Pseudomonas aeruginosa PA14_49740, Uncharacterized protein [A0A0H2Z892]

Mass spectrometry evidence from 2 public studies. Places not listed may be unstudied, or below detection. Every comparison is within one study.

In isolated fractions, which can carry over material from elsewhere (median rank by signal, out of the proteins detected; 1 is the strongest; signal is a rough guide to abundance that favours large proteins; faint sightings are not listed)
- cultured cells, polyphosphate granule-enriched pellet [no. 28 of 720 (1 study)]

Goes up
- nutrient-replete growth vs 48 h nitrogen starvation — Pseudomonas aeruginosa UCBPP-PA14 cells in MOPS minimal medium — 2.9× (n=4)

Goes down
- 24 h carbon starvation (after nitrogen starvation) vs 48 h nitrogen starvation — Pseudomonas aeruginosa UCBPP-PA14 cells in MOPS minimal medium — 3.3× (n=4)

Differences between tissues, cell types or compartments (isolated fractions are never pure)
- polyphosphate granule-enriched pellet vs whole cell lysate — Pseudomonas aeruginosa UCBPP-PA14 cells grown in minimal medium — 43× higher (n=2)